COX6A1 (Cytochrome c oxidase subunit 6A1, mitochondrial) in Homo sapiens [P12074] (entries 1 to 214 of 429)

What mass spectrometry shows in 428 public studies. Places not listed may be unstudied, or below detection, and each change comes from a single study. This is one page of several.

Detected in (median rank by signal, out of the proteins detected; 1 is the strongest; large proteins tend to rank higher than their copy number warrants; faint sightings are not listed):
occipital cortex; no. 120 of 3800 (1 study)
parietal cortex; no. 160 of 3700 (1 study)
C3A cells; no. 270 of 3400 (1 study)
cultured adipocytes; no. 360 of 6000 (1 study)
cerebellum; no. 280 of 3500 (4 studies, 110 to 1500)
high-grade glioma; no. 350 of 4600 (1 study)
A549-ACE2 cells (Homo sapiens with Severe acute respiratory syndrome-related coronavirus); no. 410 of 5700 (1 study)
HepaRG cells; no. 260 of 2200 (2 studies, 190 to 330)
bile duct; no. 420 of 4600 (1 study)
right atrial appendage; no. 390 of 3900 (1 study)
epithelial cells; no. 340 of 2900 (1 study)
SK-MEL-239 cells; no. 440 of 4700 (1 study)
frontal cortex; no. 410 of 3700 (3 studies, 120 to 1800)
bone marrow plasma cells; no. 360 of 2800 (1 study)
sensorimotor cortex; no. 390 of 3200 (1 study)
AMO-1 cells; no. 500 of 5300 (1 study)
diffuse intrinsic pontine glioma cells; no. 400 of 3300 (1 study)
prefrontal cortex; no. 280 of 1500 (1 study)
OV231 cells; no. 620 of 7200 (1 study)
bronchoalveolar lavage fluid; no. 510 of 4600 (1 study)
KM12 cells; no. 640 of 6700 (1 study)
colorectal cancer organoids; no. 660 of 6200 (3 studies, 530 to 4200)
temporal lobe; no. 520 of 3800 (1 study)
thyroid; no. 400 of 2200 (1 study)
NLF cells; no. 520 of 3600 (1 study)
SK-N-BE(2)-C cells; no. 620 of 4700 (1 study)
middle temporal gyrus; no. 520 of 3200 (1 study)
peripheral blood leukocytes; no. 600 of 4100 (1 study)
HK-2 cells; no. 640 of 4600 (2 studies, 450 to 840)
BE(2)-C cells; no. 560 of 3500 (1 study)
NBL-S cells; no. 610 of 3900 (1 study)
jejunal mucosa; no. 800 of 6400 (1 study)
memory T cells; no. 760 of 5500 (1 study)
iPSC-derived cardiomyocytes; no. 810 of 6100 (6 studies, 430 to 4500)
jejunal enteroids; no. 880 of 6700 (1 study)
hippocampus; no. 690 of 4100 (3 studies, 190 to 1600)
Huh7 xenograft tumor (Homo sapiens with Mus musculus); no. 730 of 4400 (1 study)
peripheral blood AML blasts; no. 820 of 5500 (1 study)
primary hepatocytes; no. 780 of 4900 (3 studies, 480 to 1500)
glioblastoma tumor; no. 620 of 3100 (1 study)
peripheral blood leukemia cells; no. 840 of 5500 (1 study)
IMR-32 cells; no. 650 of 3200 (1 study)
glioblastoma primary cells; no. 670 of 3200 (1 study)
medulla oblongata; no. 680 of 2900 (1 study)
hippocampal graft (Homo sapiens with Mus musculus); no. 1100 of 7600 (1 study)
AML blasts; no. 920 of 5000 (1 study)
SK-HEP-1 cells; no. 800 of 3600 (1 study)
A549-ACE2 cells (Homo sapiens with Severe acute respiratory syndrome coronavirus 2); no. 1000 of 5400 (2 studies, 350 to 1600)
NCI-H2030 cells; no. 960 of 5000 (1 study)
cerebral cortex; no. 850 of 3700 (3 studies, 56 to 2000)
THP-1 cells (Homo sapiens with Semliki Forest virus); no. 980 of 4900 (1 study)
patient-derived glioblastoma cells; no. 890 of 4100 (1 study)
HaCaT cells; no. 1100 of 6200 (4 studies, 340 to 2200)
jejunal enterocytes; no. 1100 of 6200 (1 study)
granulosa cells; no. 910 of 4000 (2 studies, 820 to 1000)
B-ALL cells; no. 620 of 1800 (1 study)
OV81.2 cells; no. 1200 of 7200 (1 study)
liver; no. 1000 of 4900 (13 studies, middle half 630 to 2000)
Merkel cell carcinoma xenograft tumor (Homo sapiens with Mus musculus); no. 1500 of 11000 (1 study)
hepatocytes; no. 990 of 4500 (3 studies, 560 to 1200)
interventricular septum; no. 1100 of 5400 (1 study)
iPSC-derived microglia; no. 1000 of 4500 (2 studies, 250 to 1800)
OVCAR-8 cells; no. 1200 of 6000 (1 study)
femoral artery; no. 940 of 3600 (1 study)
HSB-2 cells; no. 890 of 3300 (1 study)
WM239A cells; no. 1300 of 7200 (1 study)
brain; no. 1100 of 4700 (3 studies, 170 to 2800)
platelets; no. 900 of 3300 (4 studies, 600 to 1700)
A549-ACE2 cells; no. 1200 of 5400 (2 studies, 540 to 1800)
thymus; no. 870 of 3100 (1 study)
CD34+ bone marrow cells; no. 1000 of 4100 (1 study)
foreskin fibroblasts; no. 850 of 2800 (2 studies, 690 to 1000)
cardiac organoids; no. 1000 of 3900 (1 study)
bone marrow; no. 710 of 1900 (1 study)
left atrial appendage; no. 760 of 2200 (1 study)
sperm; no. 1200 of 5000 (3 studies, 490 to 2000)
H1975 cells; no. 940 of 3000 (1 study)
naive T cells; no. 1300 of 5400 (1 study)
PANC-1 cells; no. 1200 of 5000 (2 studies, 1200 to 1300)
kidney endothelial cells; no. 1600 of 8500 (1 study)
left atrium; no. 1300 of 5300 (1 study)
myocardium; no. 1400 of 6000 (1 study)
DLD-1 cells; no. 1700 of 8900 (3 studies, 1600 to 2900)
PNT1A cells; no. 1300 of 5300 (1 study)
LS180 cells; no. 1800 of 11000 (1 study)
adipose-derived stem cells; no. 980 of 3100 (1 study)
OVCAR-3 cells; no. 1600 of 8700 (2 studies, 720 to 2600)
iPSC-derived neurons; no. 1500 of 6900 (3 studies, 1200 to 5500)
meibomian gland carcinoma cells; no. 1100 of 3800 (1 study)
H4 cells; no. 1300 of 5100 (1 study)
bone marrow mesenchymal progenitor cells; no. 1100 of 3500 (1 study)
temporal cortex; no. 1300 of 5300 (1 study)
white matter; no. 1100 of 3600 (3 studies, 720 to 3500)
NCI-H1650 cells; no. 1100 of 3300 (1 study)
SW48 cells; no. 1100 of 3400 (1 study)
left ventricle; no. 1300 of 4700 (4 studies, 1200 to 1500)
iPSC-derived macrophages; no. 1800 of 9100 (1 study)
MD55A3 cells; no. 1600 of 7700 (1 study)
WPMY-1 cells; no. 1000 of 3100 (1 study)
liver endothelial cells; no. 1700 of 8400 (1 study)
SUIT-2 cells; no. 950 of 2500 (1 study)
kidney; no. 1100 of 3100 (6 studies, 370 to 3800)
monocyte-derived macrophages; no. 1400 of 5000 (6 studies, 760 to 2500)
duodenum; no. 660 of 1200 (1 study)
MOLT-16 cells; no. 1100 of 3400 (1 study)
HEK293T cells (Homo sapiens with Severe acute respiratory syndrome coronavirus 2); no. 1400 of 5200 (1 study)
HFF-1 cells (Homo sapiens with Monkeypox virus); no. 1100 of 3000 (1 study)
BxPC-3 cells; no. 960 of 2400 (1 study)
pluripotent stem cell-derived neurons; no. 1300 of 4100 (1 study)
brain endothelial cells; no. 1800 of 8500 (1 study)
HMEC-1 cells; no. 1200 of 3300 (1 study)
KARPAS-45 cells; no. 1200 of 3400 (1 study)
PEER cells; no. 1200 of 3400 (1 study)
HPAF-II cells; no. 1100 of 2700 (1 study)
subcutaneous adipose tissue; no. 1100 of 3100 (4 studies, 320 to 3400)
P12-ICHIKAWA cells; no. 1200 of 3300 (1 study)
lung endothelial cells; no. 1900 of 8500 (1 study)
CD34+ hematopoietic stem/progenitor cells; no. 1800 of 7000 (1 study)
muscle-tendon tissue; no. 1200 of 3000 (1 study)
ACHN cells; no. 1200 of 3400 (1 study)
AsPC-1 cells; no. 1100 of 2500 (1 study)
amniotic fluid cells; no. 1100 of 2700 (1 study)
visceral adipose tissue; no. 1100 of 2400 (2 studies, 780 to 1300)
esophageal epithelium; no. 1100 of 2500 (1 study)
bronchial epithelial cells (Homo sapiens with Severe acute respiratory syndrome-related coronavirus); no. 1600 of 5400 (1 study)
CCRF-CEM cells; no. 1300 of 3600 (1 study)
left ventricle myocardium; no. 1100 of 2700 (1 study)
2102Ep cells; no. 1300 of 3200 (1 study)
QH cells; no. 1300 of 3500 (1 study)
kidney cortex; no. 1800 of 6200 (1 study)
bronchial epithelial cells; no. 1700 of 5500 (1 study)
aortic endothelial cells; no. 2100 of 8600 (1 study)
skin tumor; no. 1900 of 6500 (1 study)
mesenchymal stem cells; no. 1300 of 3300 (3 studies, 860 to 1700)
endothelial colony forming cells; no. 2100 of 8300 (1 study)
HEK293 cells; no. 1900 of 6900 (15 studies, middle half 1500 to 2500)
CFPAC-1 cells; no. 1100 of 2300 (1 study)
Capan-2 cells; no. 1200 of 2400 (1 study)
ALL-SIL cells; no. 1400 of 3300 (1 study)
H9 embryonic stem cells; no. 1600 of 4600 (1 study)
HT-29 cells; no. 2000 of 7500 (5 studies, 750 to 3400)
thyroid gland; no. 1500 of 4100 (2 studies, 1300 to 1700)
HCT116 cells; no. 1500 of 3900 (13 studies, middle half 1200 to 2300)
HFF-1 cells; no. 1700 of 5400 (3 studies, 1600 to 1900)
heart; no. 1400 of 3200 (2 studies, 980 to 1700)
HPAC cells; no. 1200 of 2400 (1 study)
myotubes; no. 1500 of 3700 (2 studies, 710 to 2200)
pancreatic cancer cells; no. 1700 of 5100 (2 studies, 920 to 2600)
cardiac endothelial cells; no. 2300 of 8400 (1 study)
craniopharyngioma; no. 1500 of 3600 (1 study)
SK-MEL-28 cells; no. 2600 of 11000 (1 study)
1321N1 cells; no. 2600 of 11000 (1 study)
D283 Med cells; no. 2500 of 9600 (1 study)
U251 cells; no. 2100 of 6600 (2 studies)
Caki-1 cells; no. 1500 of 3400 (1 study)
heart left ventricle; no. 1900 of 5500 (3 studies, 960 to 2700)
colon; no. 1700 of 4600 (4 studies, 550 to 2700)
occipital artery; no. 1700 of 4200 (1 study)
MDA-MB-231 cells; no. 1900 of 5600 (8 studies, middle half 1300 to 2500)
PeTa cells; no. 1600 of 3700 (1 study)
HPDE cells; no. 1300 of 2500 (1 study)
THP-1 macrophages; no. 1800 of 4900 (3 studies, 1800 to 2200)
HUVEC; no. 2400 of 8500 (3 studies, 2200 to 2600)
blood outgrowth endothelial cells; no. 2400 of 8300 (1 study)
bronchial epithelial cells (Homo sapiens with Severe acute respiratory syndrome coronavirus 2); no. 1900 of 5400 (1 study)
pancreatic tumor; no. 2000 of 5700 (2 studies, 820 to 3200)
LS174T cells; no. 1600 of 3500 (1 study)
stem cell-derived islets; no. 1800 of 4700 (1 study)
WM-266-4 cells; no. 1300 of 2500 (1 study)
UM-UC-3 cells; no. 1900 of 5200 (1 study)
H226 cells; no. 1500 of 3100 (1 study)
glioma stem cells; no. 2200 of 6800 (2 studies, 2100 to 2400)
temporal artery; no. 1800 of 4200 (1 study)
stem cell-derived cerebral organoids; no. 2100 of 5600 (1 study)
KGN cells; no. 1900 of 4600 (2 studies, 1200 to 2500)
MM.1S cells; no. 2200 of 6100 (4 studies, 720 to 4100)
Expi293F cells; no. 1600 of 3400 (1 study)
A549 cells; no. 2000 of 5400 (12 studies, middle half 1600 to 2800)
gastric cancer cell lines; no. 2400 of 7500 (1 study)
RPTEC/TERT1 cells; no. 1600 of 3300 (2 studies, 1500 to 1700)
N/TERT keratinocytes; no. 1900 of 4700 (1 study)
enteroids; no. 2200 of 6300 (1 study)
PL45 cells; no. 1400 of 2500 (1 study)
LNCaP cells; no. 2500 of 7600 (2 studies, 1500 to 3400)
hepatocyte spheroids; no. 1600 of 3100 (2 studies, 1000 to 2100)
HepG2 cells; no. 2400 of 7200 (8 studies, middle half 1400 to 3200)
MEG-01 cells; no. 2400 of 7300 (2 studies, 1000 to 3800)
T-ALL cells; no. 1300 of 2100 (1 study)
A431 cells; no. 2200 of 6200 (2 studies, 1800 to 2700)
transplanted colon organoids; no. 2300 of 6700 (1 study)
LOUCY cells; no. 1700 of 3600 (1 study)
keratinocytes; no. 1900 of 4600 (2 studies, 1400 to 2500)
umbilical cord blood; no. 1300 of 2200 (1 study)
MV4-11 cells; no. 2400 of 6700 (3 studies, 1900 to 4000)
MDA-MB-468 cells; no. 1800 of 4000 (3 studies, 1100 to 2300)
patient-derived tumoroids; no. 2400 of 6600 (1 study)
OCI-AML2 cells; no. 2300 of 6100 (1 study)
right ventricle myocardium; no. 1500 of 2600 (1 study)
QBI-293 cells; no. 2500 of 7000 (1 study)
MOLM-13 cells; no. 2600 of 7600 (2 studies, 1800 to 3400)
adipocytes; no. 1800 of 3700 (2 studies, 1800 to 1900)
intestinal epithelial cell monolayers; no. 2200 of 5500 (1 study)
glioblastoma stem cells; no. 1800 of 3400 (1 study)
kidney tubulointerstitium; no. 2500 of 6800 (1 study)
ECRF24 cells; no. 1800 of 3300 (1 study)
pancreatic cancer cell lines; no. 1800 of 3500 (1 study)
placental villi; no. 1700 of 3200 (1 study)
MCF10A cells; no. 2600 of 6800 (4 studies, 560 to 4300)
NB4 cells; no. 2400 of 6000 (1 study)
HepAD38 cells; no. 2100 of 4400 (1 study)
KG-1a cells; no. 2400 of 6000 (1 study)
right atrium; no. 2300 of 5200 (2 studies, 1400 to 3200)
dermal fibroblasts; no. 2300 of 5400 (4 studies, 1200 to 3500)
head and neck squamous cell carcinoma tumor; no. 3000 of 9200 (1 study)